**TG 14:1_34:3**

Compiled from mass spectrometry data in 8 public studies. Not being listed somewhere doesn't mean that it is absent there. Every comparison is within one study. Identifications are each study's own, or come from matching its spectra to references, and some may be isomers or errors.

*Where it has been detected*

* blood plasma (Homo sapiens) | 3 studies
* blood serum (Homo sapiens) | 1 study
* umbilical cord blood plasma (Homo sapiens) | 1 study
* MCF-7 cells (Homo sapiens) | 1 study
* T-47D cells (Homo sapiens) | 1 study
* bone marrow-derived macrophages (Mus musculus) | 1 study
* white adipose tissue (Myotis lucifugus) | 1 study

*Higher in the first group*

* TLR4 ligand (48 h) vs no ligand, both preloaded with acetylated LDL [bone marrow-derived macrophages from male C57BL/6J mice]: 9.6-fold (n=4)
* TLR7 ligand (48 h) vs no ligand, both preloaded with acetylated LDL [bone marrow-derived macrophages from male C57BL/6J mice]: 7.7-fold (n=4)
* TLR9 ligand (24 h) vs untreated [bone marrow-derived macrophages differentiated in culture from C57BL/6J mice]: 1.6-fold (n=4)